HIKESHI Protein Hikeshi, Sus scrofa

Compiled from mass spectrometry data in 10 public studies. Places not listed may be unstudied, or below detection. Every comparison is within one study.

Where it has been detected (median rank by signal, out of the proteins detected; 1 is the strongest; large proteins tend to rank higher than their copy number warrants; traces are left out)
• skeletal muscle	rank 750 of 3000 (1 study)
• heart left ventricle	rank 1200 of 3500 (1 study)
• lung	rank 2100 of 6100 (1 study)
• liver	rank 2200 of 5600 (1 study)
• pancreatic ductal organoids	rank 2900 of 8300 (1 study)
• longissimus dorsi muscle	rank 2500 of 5100 (1 study)
• lung	rank 2400 of 4600 (1 study)
• pancreas	rank 3500 of 6500 (2 studies, 3400 to 3600)
• pituitary gland	rank 4100 of 6400 (1 study)

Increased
• 6 months vs 0 months old, large-body Lijiang pigs [longissimus dorsi muscle of large-body Lijiang pigs]: 3.5-fold (n=3)
• 6 months vs 0 months old, small-body Lijiang pigs [longissimus dorsi muscle of small-body Lijiang pigs]: 3.5-fold (n=3)